# Streptomyces albus SSHG_04542 – Uncharacterized protein

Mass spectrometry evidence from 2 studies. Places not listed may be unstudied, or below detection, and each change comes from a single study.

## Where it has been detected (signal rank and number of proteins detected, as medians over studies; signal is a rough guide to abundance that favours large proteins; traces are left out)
cultured cells [rank 560 of 1800 (2 studies, 390 to 740)]

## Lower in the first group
1 copy of CYP119 vs control strain without CYP119 — Streptomyces albus cultures grown in test tubes for 1 day — 1.8× (n=6)
3 copies of CYP119 vs control strain without CYP119 — Streptomyces albus cultures grown in test tubes for 1 day — 2.2× (n=6)